== Aim1 (Aurora kinase B), Mus musculus [A0A0G2JG52] ==

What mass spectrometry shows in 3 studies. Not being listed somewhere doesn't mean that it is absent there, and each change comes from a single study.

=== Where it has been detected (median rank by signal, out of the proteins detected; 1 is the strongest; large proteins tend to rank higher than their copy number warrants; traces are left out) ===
• MH22a cells — #1100 of 6300 (1 study)
• Th17 cells — #2400 of 6000 (1 study)
• skin fibroblasts — #3300 of 5400 (1 study)

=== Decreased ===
• tirapazamine-resistant subline (kept in 5 µM tirapazamine) vs parental line — mouse MH22a hepatoma cells — 1.5x (n=3)